# Large ribosomal subunit protein bL31B (rpmE2), Enterococcus faecalis [Q836E3]

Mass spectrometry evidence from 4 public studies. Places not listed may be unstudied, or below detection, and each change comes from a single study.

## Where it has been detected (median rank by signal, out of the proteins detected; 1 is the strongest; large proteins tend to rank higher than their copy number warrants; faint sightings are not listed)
cultured cells; #110 of 1700 (2 studies, 16 to 200)
biofilm (Proteus mirabilis with Enterococcus faecalis); #190 of 5000 (1 study)

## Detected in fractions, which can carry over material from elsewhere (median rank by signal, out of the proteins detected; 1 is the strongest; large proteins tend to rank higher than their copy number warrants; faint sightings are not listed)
cultured cells, soluble fraction; #35 of 1500 (1 study)